Title: Q6AY64 (UPF0669 protein C6orf120 homolog) in Rattus norvegicus

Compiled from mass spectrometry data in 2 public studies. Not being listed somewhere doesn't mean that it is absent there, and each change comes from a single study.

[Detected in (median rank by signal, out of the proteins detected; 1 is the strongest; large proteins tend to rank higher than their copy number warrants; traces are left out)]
kidney tubules — #2800 of 5900 (1 study)
glomerulus — #3900 of 6200 (1 study)
INS-1E cells — #5400 of 10000 (1 study)

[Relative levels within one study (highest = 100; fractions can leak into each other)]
fractions of INS-1E cells: nucleus 100, membranes 91, whole 34

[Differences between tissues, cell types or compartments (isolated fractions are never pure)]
membrane fraction vs total lysate — Rattus norvegicus INS-1E cells — 2.2× higher (n=3)
nucleus vs total lysate — Rattus norvegicus INS-1E cells — 2.2× higher (n=3)